== Protein abundance in wild-type Escherichia coli cells measured by SWATH (1 to 452 of 905) ==

Whole cells of a wild-type Escherichia coli strain were analysed by label-free data-independent (SWATH) mass spectrometry. The same cultures served as the reference for a comparison with a mutant lacking phosphate acetyltransferase (pta). The study does not describe the growth medium or harvest phase.

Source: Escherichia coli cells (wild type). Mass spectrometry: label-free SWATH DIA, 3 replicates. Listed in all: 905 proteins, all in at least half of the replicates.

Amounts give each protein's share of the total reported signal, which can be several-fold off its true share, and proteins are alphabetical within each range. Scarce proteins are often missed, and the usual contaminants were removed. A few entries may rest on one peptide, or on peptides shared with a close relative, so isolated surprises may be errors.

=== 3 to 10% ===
- Elongation factor Tu 2 (tufB)

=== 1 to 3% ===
- Isocitrate lyase (aceA)
- Lactaldehyde dehydrogenase (aldA)
- DNA-binding protein HU-alpha (hupA)
- Malate dehydrogenase (mdh)
- Outer membrane protein A (ompA)
- Outer membrane porin C (ompC)
- Outer membrane porin F (ompF)
- Large ribosomal subunit protein uL2 (rplB)
- Large ribosomal subunit protein uL4 (rplD)

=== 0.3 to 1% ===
- Malate synthase A (aceB)
- Pyruvate dehydrogenase E1 component (aceE)
- Aconitate hydratase B (acnB)
- Acyl carrier protein (acpP)
- Acetyl-coenzyme A synthetase (acs)
- Adenylate kinase (adk)
- Alkyl hydroperoxide reductase C (ahpC)
- Aspartate ammonia-lyase (aspA)
- Aspartate aminotransferase (aspC)
- ATP synthase subunit alpha (atpA)
- ATP synthase subunit beta (atpD)
- Carbamoyl phosphate synthase large chain (carB)
- PTS system glucose-specific EIIA component (crr)
- Cold shock-like protein CspC (cspC)
- Cysteine synthase A (cysK)
- Dipeptide-binding protein (dppA)
- DNA protection during starvation protein (dps)
- Enolase (eno)
- Enoyl-[acyl-carrier-protein] reductase [NADH] FabI (fabI)
- Fructose-bisphosphate aldolase class 2 (fbaA)
- Elongation factor G (fusA)
- 4-aminobutyrate aminotransferase GabT (gabT)
- Glyceraldehyde-3-phosphate dehydrogenase A (gapA)
- D-tagatose-1,6-bisphosphate aldolase subunit GatZ (gatZ)
- Glycine dehydrogenase (decarboxylating) (gcvP)
- Aminomethyltransferase (gcvT)
- Glutamine synthetase (glnA)
- Serine hydroxymethyltransferase (glyA)
- 6-phosphogluconate dehydrogenase, decarboxylating (gnd)
- 2,3-bisphosphoglycerate-dependent phosphoglycerate mutase (gpmA)
- Chaperonin GroEL (groEL)
- DNA-binding protein H-NS (hns)
- DNA-binding protein HU-beta (hupB)
- Isocitrate dehydrogenase [NADP] (icd)
- Major outer membrane lipoprotein Lpp (lpp)
- Maltose/maltodextrin-binding periplasmic protein (malE)
- D-galactose/methyl-galactoside binding periplasmic protein MglB (mglB)
- Nucleoside diphosphate kinase (ndk)
- Periplasmic oligopeptide-binding protein OppA (oppA)
- Osmotically-inducible protein Y (osmY)
- Formate acetyltransferase 1 (pflB)
- Phosphoglycerate kinase (pgk)
- Inorganic pyrophosphatase (ppa)
- Ribose-phosphate pyrophosphokinase (prs)
- Adenylosuccinate synthetase (purA)
- Ribose import binding protein RbsB (rbsB)
- Large ribosomal subunit protein uL1 (rplA)
- Large ribosomal subunit protein uL3 (rplC)
- Large ribosomal subunit protein uL5 (rplE)
- Large ribosomal subunit protein uL6 (rplF)
- Large ribosomal subunit protein bL9 (rplI)
- Large ribosomal subunit protein uL10 (rplJ)
- Large ribosomal subunit protein uL11 (rplK)
- Large ribosomal subunit protein uL13 (rplM)
- Large ribosomal subunit protein uL15 (rplO)
- Large ribosomal subunit protein bL17 (rplQ)
- Large ribosomal subunit protein uL18 (rplR)
- Large ribosomal subunit protein bL19 (rplS)
- Large ribosomal subunit protein bL20 (rplT)
- Large ribosomal subunit protein bL21 (rplU)
- Large ribosomal subunit protein uL22 (rplV)
- Large ribosomal subunit protein uL24 (rplX)
- Large ribosomal subunit protein bL28 (rpmB)
- Large ribosomal subunit protein uL30 (rpmD)
- DNA-directed RNA polymerase subunit beta (rpoB)
- DNA-directed RNA polymerase subunit beta' (rpoC)
- Small ribosomal subunit protein bS1 (rpsA)
- Small ribosomal subunit protein uS3 (rpsC)
- Small ribosomal subunit protein uS4 (rpsD)
- Small ribosomal subunit protein uS5 (rpsE)
- Small ribosomal subunit protein uS7 (rpsG)
- Small ribosomal subunit protein uS8 (rpsH)
- Small ribosomal subunit protein uS10 (rpsJ)
- Small ribosomal subunit protein uS11 (rpsK)
- Small ribosomal subunit protein uS12 (rpsL)
- Small ribosomal subunit protein uS13 (rpsM)
- Small ribosomal subunit protein bS16 (rpsP)
- Superoxide dismutase [Mn] (sodA)
- Succinate--CoA ligase [ADP-forming] subunit beta (sucC)
- Succinate--CoA ligase [ADP-forming] subunit alpha (sucD)
- Transaldolase B (talB)
- Trigger factor (tig)
- Tryptophan synthase alpha chain (trpA)
- Thioredoxin 1 (trxA)
- Elongation factor Ts (tsf)

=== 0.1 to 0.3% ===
- 135
- 78
- Biotin carboxylase (accC)
- Acetyl-coenzyme A carboxylase carboxyl transferase subunit beta (accD)
- Dihydrolipoyllysine-residue acetyltransferase component of pyruvate dehydrogenase complex (aceF)
- Bifunctional aldehyde-alcohol dehydrogenase AdhE (adhE)
- Aldehyde dehydrogenase B (aldB)
- Aerobic respiration control protein ArcA (arcA)
- Aspartate--ammonia ligase (asnA)
- Asparagine--tRNA ligase (asnS)
- Succinylornithine transaminase (astC)
- ATP synthase subunit b (atpF)
- ATP synthase gamma chain (atpG)
- ATP synthase subunit delta (atpH)
- Outer membrane protein assembly factor BamA (bamA)
- Bacterioferritin (bfr)
- Carbamoyl phosphate synthase small chain (carA)
- ATP-dependent Clp protease ATP-binding subunit ClpA (clpA)
- ATP-dependent Clp protease ATP-binding subunit ClpX (clpX)
- DNA-binding transcriptional dual regulator CRP (crp)
- Cold shock-like protein CspE (cspE)
- D-amino acid dehydrogenase (dadA)
- Phosphopentomutase (deoB)
- Purine nucleoside phosphorylase DeoD-type (deoD)
- Chaperone protein DnaK (dnaK)
- Entericidin B (ecnB)
- KHG/KDPG aldolase (eda)
- Elongation factor P (efp)
- 3-oxoacyl-[acyl-carrier-protein] synthase 1 (fabB)
- 3-oxoacyl-[acyl-carrier-protein] reductase FabG (fabG)
- Fructose-bisphosphate aldolase class 1 (fbaB)
- Formate dehydrogenase-O major subunit (fdoG)
- FKBP-type 22 kDa peptidyl-prolyl cis-trans isomerase (fklB)
- FKBP-type peptidyl-prolyl cis-trans isomerase FkpA (fkpA)
- ATP-dependent zinc metalloprotease FtsH (ftsH)
- Fumarate hydratase class I, aerobic (fumA)
- Succinate-semialdehyde dehydrogenase [NADP(+)] GabD (gabD)
- PTS system galactitol-specific EIIA component (gatA)
- PTS system galactitol-specific EIIB component (gatB)
- PTS system galactitol-specific EIIC component (gatC)
- D-tagatose-1,6-bisphosphate aldolase subunit GatY (gatY)
- Malate synthase G (glcB)
- Glutamine-binding periplasmic protein (glnH)
- Citrate synthase (gltA)
- GMP synthase [glutamine-hydrolyzing] (guaA)
- Inosine-5'-monophosphate dehydrogenase (guaB)
- DNA gyrase subunit A (gyrA)
- ADP-L-glycero-D-manno-heptose-6-epimerase (hldD)
- Isoleucine--tRNA ligase (ileS)
- Translation initiation factor IF-2 (infB)
- Cysteine desulfurase IscS (iscS)
- Catalase HPII (katE)
- 2-amino-3-ketobutyrate coenzyme A ligase (kbl)
- Potassium binding protein Kbp (kbp)
- 2-dehydro-3-deoxyphosphooctonate aldolase (kdsA)
- Lon protease (lon)
- Dihydrolipoyl dehydrogenase (lpdA)
- Lysine--tRNA ligase (lysS)
- NADP-dependent malic enzyme (maeB)
- PTS system mannose-specific EIIAB component (manX)
- Macrodomain Ori protein (maoP)
- Septum site-determining protein MinD (minD)
- Cell shape-determining protein MreB (mreB)
- Transcription termination/antitermination protein NusA (nusA)
- Peroxiredoxin OsmC (osmC)
- Osmotically-inducible putative lipoprotein OsmE (osmE)
- P32132
- Peptidoglycan-associated lipoprotein (pal)
- Gamma-aminobutyraldehyde dehydrogenase (patD)
- Phosphoenolpyruvate carboxykinase (ATP) (pckA)
- Cytosol non-specific dipeptidase (pepD)
- Aminopeptidase N (pepN)
- Glucose-6-phosphate isomerase (pgi)
- Phenylalanine--tRNA ligase alpha subunit (pheS)
- Phenylalanine--tRNA ligase beta subunit (pheT)
- Polyribonucleotide nucleotidyltransferase (pnp)
- Phosphoenolpyruvate synthase (ppsA)
- Proline--tRNA ligase (proS)
- Phosphate acetyltransferase (pta)
- Phosphoenolpyruvate-protein phosphotransferase (ptsI)
- Phosphoribosylaminoimidazole-succinocarboxamide synthase (purC)
- Bifunctional purine biosynthesis protein PurH (purH)
- Phosphoribosylformylglycinamidine cyclo-ligase (purM)
- Formate-dependent phosphoribosylglycinamide formyltransferase (purT)
- Bifunctional protein PutA (putA)
- Pyruvate kinase II (pykA)
- Pyruvate kinase I (pykF)
- Aspartate carbamoyltransferase catalytic subunit (pyrB)
- Dihydroorotase (pyrC)
- CTP synthase (pyrG)
- Aspartate carbamoyltransferase regulatory chain (pyrI)
- Transcription termination factor Rho (rho)
- 2-iminobutanoate/2-iminopropanoate deaminase (ridA)
- Large ribosomal subunit protein bL12 (rplL)
- Large ribosomal subunit protein uL14 (rplN)
- Large ribosomal subunit protein uL16 (rplP)
- Large ribosomal subunit protein bL25 (rplY)
- Large ribosomal subunit protein uL29 (rpmC)
- Large ribosomal subunit protein bL31 (rpmE)
- Small ribosomal subunit protein uS2 (rpsB)
- Small ribosomal subunit protein bS6 (rpsF)
- Small ribosomal subunit protein uS15 (rpsO)
- Small ribosomal subunit protein bS18 (rpsR)
- Small ribosomal subunit protein bS20 (rpsT)
- Small ribosomal subunit protein bS21 (rpsU)
- Succinate dehydrogenase flavoprotein subunit (sdhA)
- Succinate dehydrogenase iron-sulfur subunit (sdhB)
- Protein-export protein SecB (secB)
- Chaperone protein Skp (skp)
- Outer membrane lipoprotein SlyB (slyB)
- FKBP-type peptidyl-prolyl cis-trans isomerase SlyD (slyD)
- Superoxide dismutase [Fe] (sodB)
- Biosynthetic arginine decarboxylase (speA)
- 2-oxoglutarate dehydrogenase E1 component (sucA)
- Dihydrolipoyllysine-residue succinyltransferase component of 2-oxoglutarate dehydrogenase complex (sucB)
- L-cystine-binding protein TcyJ (tcyJ)
- Transketolase 1 (tktA)
- Outer membrane protein TolC (tolC)
- Triosephosphate isomerase (tpiA)
- Thiol peroxidase (tpx)
- Tryptophan synthase beta chain (trpB)
- Tryptophan biosynthesis protein TrpCF (trpC)
- Uracil phosphoribosyltransferase (upp)
- Sec translocon accessory complex subunit YajC (yajC)
- Probable hydrolase YcaC (ycaC)
- Protein YdgA (ydgA)
- Protein YdgH (ydgH)
- Protein YgiW (ygiW)
- UPF0337 protein YjbJ (yjbJ)
- Uncharacterized protein YqjD (yqjD)

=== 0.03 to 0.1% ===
- 136
- Acetyl-coenzyme A carboxylase carboxyl transferase subunit alpha (accA)
- Acetate kinase (ackA)
- Aconitate hydratase A (acnA)
- Multidrug efflux pump subunit AcrA (acrA)
- Multidrug efflux pump subunit AcrB (acrB)
- Alcohol dehydrogenase, propanol-preferring (adhP)
- Glucose-1-phosphatase (agp)
- Alkyl hydroperoxide reductase subunit F (ahpF)
- Alanine--tRNA ligase (alaS)
- Cytoplasmic alpha-amylase (amyA)
- Arginine--tRNA ligase (argS)
- Lysine/arginine/ornithine-binding periplasmic protein (argT)
- Putative ABC transporter arginine-binding protein 2 (artI)
- Aspartate-semialdehyde dehydrogenase (asd)
- Asparagine synthetase B [glutamine-hydrolyzing] (asnB)
- Aspartate--tRNA ligase (aspS)
- N-succinylglutamate 5-semialdehyde dehydrogenase (astD)
- Outer membrane protein assembly factor BamB (bamB)
- Outer membrane protein assembly factor BamC (bamC)
- Outer membrane protein assembly factor BamD (bamD)
- Thioredoxin/glutathione peroxidase BtuE (btuE)
- Carbonic anhydrase 2 (can)
- Cytidine deaminase (cdd)
- Chaperone protein ClpB (clpB)
- ATP-dependent Clp protease proteolytic subunit (clpP)
- Cytosine deaminase (codA)
- Sigma factor-binding protein Crl (crl)
- Cytochrome bd-I ubiquinol oxidase subunit 1 (cydA)
- Cytochrome bo(3) ubiquinol oxidase subunit 2 (cyoA)
- Cytochrome bo(3) ubiquinol oxidase subunit 1 (cyoB)
- Sulfite reductase [NADPH] flavoprotein alpha-component (cysJ)
- Sulfate adenylyltransferase subunit 1 (cysN)
- Thiosulfate-binding protein (cysP)
- D-alanyl-D-alanine carboxypeptidase DacA (dacA)
- D-alanyl-D-alanine carboxypeptidase DacC (dacC)
- Alanine racemase, catabolic (dadX)
- 4-hydroxy-tetrahydrodipicolinate synthase (dapA)
- 2,3,4,5-tetrahydropyridine-2,6-dicarboxylate N-succinyltransferase (dapD)
- ATP-dependent RNA helicase DeaD (deaD)
- Periplasmic serine endoprotease DegP (degP)
- Deoxyribose-phosphate aldolase (deoC)
- GTPase Der (der)
- RNA polymerase-binding transcription factor DksA (dksA)
- Quinone-dependent D-lactate dehydrogenase (dld)
- Outer membrane lipoprotein DolP (dolP)
- Thiol:disulfide interchange protein DsbA (dsbA)
- D-serine dehydratase (dsdA)
- Protein ElaB (elaB)
- Energy-dependent translational throttle protein EttA (ettA)
- 3-hydroxydecanoyl-[acyl-carrier-protein] dehydratase (fabA)
- Malonyl CoA-acyl carrier protein transacylase (fabD)
- Beta-ketoacyl-[acyl-carrier-protein] synthase III (fabH)
- 3-hydroxyacyl-[acyl-carrier-protein] dehydratase FabZ (fabZ)
- Fatty acid oxidation complex subunit alpha (fadB)
- Fructose-1,6-bisphosphatase class 1 (fbp)
- Formate dehydrogenase-O iron-sulfur subunit (fdoH)
- Signal recognition particle protein (ffh)
- GTP cyclohydrolase 1 (folE)
- S-(hydroxymethyl)glutathione dehydrogenase (frmA)
- Ribosome-recycling factor (frr)
- Signal recognition particle receptor FtsY (ftsY)
- Cell division protein FtsZ (ftsZ)
- Ferric uptake regulation protein (fur)
- Glutamate decarboxylase beta (gadB)
- UTP--glucose-1-phosphate uridylyltransferase (galF)
- UTP--glucose-1-phosphate uridylyltransferase (galU)
- Galactitol 1-phosphate 5-dehydrogenase (gatD)
- Quinoprotein glucose dehydrogenase (gcd)
- Glyoxylate/hydroxypyruvate reductase B (ghrB)
- Glutarate 2-hydroxylase (glaH)
- UDP-galactopyranose mutase (glf)
- Glycogen synthase (glgA)
- Glucose-1-phosphate adenylyltransferase (glgC)
- Glucokinase (glk)
- Phosphoglucosamine mutase (glmM)
- Glutamine--fructose-6-phosphate aminotransferase [isomerizing] (glmS)
- Nitrogen regulatory protein P-II 1 (glnB)
- Glutamine--tRNA ligase (glnS)
- Glycerol kinase (glpK)
- Glutamate/aspartate import solute-binding protein (gltI)
- Glutamate--tRNA ligase (gltX)
- Glycine--tRNA ligase beta subunit (glyS)
- 2,3-bisphosphoglycerate-independent phosphoglycerate mutase (gpmI)
- Transcription elongation factor GreA (greA)
- Glutaredoxin 2 (grxB)
- Glutaredoxin 3 (grxC)
- Glutathione S-transferase GstA (gstA)
- GMP reductase (guaC)
- DNA gyrase subunit B (gyrB)
- Acid stress chaperone HdeA (hdeA)
- Acid stress chaperone HdeB (hdeB)
- Modulator of FtsH protease HflC (hflC)
- Modulator of FtsH protease HflK (hflK)
- Histidine--tRNA ligase (hisS)
- Bifunctional protein HldE (hldE)
- ATP-dependent protease ATPase subunit HslU (hslU)
- Chaperone protein HtpG (htpG)
- Integration host factor subunit alpha (ihfA)
- Translation initiation factor IF-1 (infA)
- Translation initiation factor IF-3 (infC)
- Iron-sulfur cluster assembly scaffold protein IscU (iscU)
- Catalase-peroxidase (katG)
- Leucine--tRNA ligase (leuS)
- S-ribosylhomocysteine lyase (luxS)
- Lysine--tRNA ligase, heat inducible (lysU)
- NAD-dependent malic enzyme (maeA)
- Maltodextrin phosphorylase (malP)
- Methionine aminopeptidase (map)
- Glucans biosynthesis protein G (mdoG)
- 5-methyltetrahydropteroyltriglutamate--homocysteine methyltransferase (metE)
- Methionine--tRNA ligase (metG)
- S-adenosylmethionine synthase (metK)
- D-methionine-binding lipoprotein MetQ (metQ)
- Cell division topological specificity factor (minE)
- MltA-interacting protein (mipA)
- Intermembrane phospholipid transport system binding protein MlaC (mlaC)
- UDP-N-acetylmuramate--L-alanyl-gamma-D-glutamyl-meso-2,6-diaminoheptandioate ligase (mpl)
- Small-conductance mechanosensitive channel (mscS)
- PTS system mannitol-specific EIICBA component (mtlA)
- NH(3)-dependent NAD(+) synthetase (nadE)
- Glucosamine-6-phosphate deaminase (nagB)
- Oxygen-insensitive NAD(P)H nitroreductase (nfsB)
- NADH-quinone oxidoreductase subunit C/D (nuoC)
- NADH-quinone oxidoreductase subunit G (nuoG)
- NADH-quinone oxidoreductase subunit I (nuoI)
- Transcription antitermination protein NusB (nusB)
- Transcription termination/antitermination protein NusG (nusG)
- Outer membrane protein X (ompX)
- Oligopeptide transport ATP-binding protein OppD (oppD)
- Oligopeptide transport ATP-binding protein OppF (oppF)
- 3-methyl-2-oxobutanoate hydroxymethyltransferase (panB)
- Cytosol aminopeptidase (pepA)
- Peptidase B (pepB)
- Xaa-Pro dipeptidase (pepQ)
- ATP-dependent 6-phosphofructokinase isozyme 1 (pfkA)
- 6-phosphogluconolactonase (pgl)
- Phosphoglucomutase (pgm)
- Metalloprotease PmbA (pmbA)
- Spermidine/putrescine-binding periplasmic protein (potD)
- Pyruvate dehydrogenase [ubiquinone] (poxB)
- Phosphoenolpyruvate carboxylase (ppc)
- Peptidyl-prolyl cis-trans isomerase B (ppiB)
- Peptidyl-prolyl cis-trans isomerase C (ppiC)
- Periplasmic chaperone PpiD (ppiD)
- Tail-specific protease (prc)
- Peptide chain release factor RF2 (prfB)
- Oligopeptidase A (prlC)
- RNA chaperone ProQ (proQ)
- PTS system glucose-specific EIICB component (ptsG)
- Adenylosuccinate lyase (purB)
- Phosphoribosylamine--glycine ligase (purD)
- Phosphoribosylformylglycinamidine synthase (purL)
- 4-aminobutyrate aminotransferase PuuE (puuE)
- Dihydroorotate dehydrogenase (quinone) (pyrD)
- Quinone oxidoreductase 1 (qorA)
- 30S ribosome-binding factor (rbfA)
- Protein RecA (recA)
- Glucose-1-phosphate thymidylyltransferase 1 (rfbA)
- dTDP-glucose 4,6-dehydratase 1 (rfbB)
- Exoribonuclease 2 (rnb)
- Ribonuclease E (rne)
- Ribulose-phosphate 3-epimerase (rpe)
- Large ribosomal subunit protein bL33 (rpmG)
- Large ribosomal subunit protein bL34 (rpmH)
- DNA-directed RNA polymerase subunit alpha (rpoA)
- Small ribosomal subunit protein uS9 (rpsI)
- Small ribosomal subunit protein uS17 (rpsQ)
- Small ribosomal subunit protein uS19 (rpsS)
- Regulator of ribonuclease activity A (rraA)
- Protein translocase subunit SecA (secA)
- Protein translocase subunit SecD (secD)
- D-3-phosphoglycerate dehydrogenase (serA)
- Phosphoserine aminotransferase (serC)
- Serine--tRNA ligase (serS)
- Outer membrane protein Slp (slp)
- Agmatinase (speB)
- Stationary-phase-induced ribosome-associated protein (sra)
- Single-stranded DNA-binding protein (ssb)
- Stringent starvation protein A (sspA)
- Soluble pyridine nucleotide transhydrogenase (sthA)
- Chaperone SurA (surA)
- Toxin-antitoxin biofilm protein TabA (tabA)
- Transaldolase A (talA)
- L-threonine 3-dehydrogenase (tdh)
- Phosphomethylpyrimidine synthase (thiC)
- Thiazole synthase (thiG)
- Threonine--tRNA ligase (thrS)
- Transketolase 2 (tktB)
- Tryptophanase (tnaA)
- Anthranilate synthase component 1 (trpE)
- Bifunctional protein TrpGD (trpGD)
- Tryptophan--tRNA ligase (trpS)
- Nucleoside-specific channel-forming protein Tsx (tsx)
- Aromatic-amino-acid aminotransferase (tyrB)
- Ubiquinone/menaquinone biosynthesis C-methyltransferase UbiE (ubiE)
- Uridine phosphorylase (udp)
- Valine--tRNA ligase (valS)
- Beta-1,6-galactofuranosyltransferase WbbI (wbbI)
- NAD(P)H dehydrogenase (quinone) (wrbA)
- UPF0325 protein YaeH (yaeH)
- Aldehyde reductase YahK (yahK)
- Uncharacterized protein YahO (yahO)
- Uncharacterized lipoprotein YajG (yajG)
- Nucleotide-binding protein YajQ (yajQ)
- Uncharacterized lipoprotein YbaY (ybaY)
- Uncharacterized protein YbeL (ybeL)
- PhoH-like protein (ybeZ)
- Uncharacterized protein YbiB (ybiB)
- Uncharacterized lipoprotein YbjP (ybjP)
- Uncharacterized lipoprotein YdcL (ydcL)
- Bifunctional polyhydroxybutyrate synthase / ABC transporter periplasmic binding protein (ydcS)
- NADP-dependent 3-hydroxy acid dehydrogenase YdfG (ydfG)
- Putative NAD(P)H nitroreductase YdjA (ydjA)
- Serine/threonine kinase YeaG (yeaG)
- Protein YebF (yebF)
- Glycine betaine-binding protein YehZ (yehZ)
- Elongation factor P-like protein (yeiP)
- Uncharacterized protein YgaM (ygaM)
- tRNA-modifying protein YgfZ (ygfZ)
- Uncharacterized protein YggE (yggE)
- RNA-binding protein YhbY (yhbY)
- Uncharacterized GST-like protein YibF (yibF)
- Uncharacterized protein YibN (yibN)
- Endoribonuclease YicC (yicC)
- Galactofuranose-binding protein YtfQ (ytfQ)
- Glucose-6-phosphate 1-dehydrogenase (zwf)

The values are each protein's share of the total measured signal, not absolute amounts. The top of the list is what a bacterial cell is expected to contain: elongation factor Tu, many ribosomal proteins, glycolytic enzymes (GapA, Pgk, Eno), outer membrane porins and the chaperones GroEL and trigger factor. Isocitrate lyase (AceA) of the glyoxylate shunt and acetyl-CoA synthetase (Acs) rank high, as do stationary-phase proteins such as Dps and OsmY. This points to cells using acetate or similar non-preferred carbon sources, or nearing stationary phase, rather than growing fast on glucose.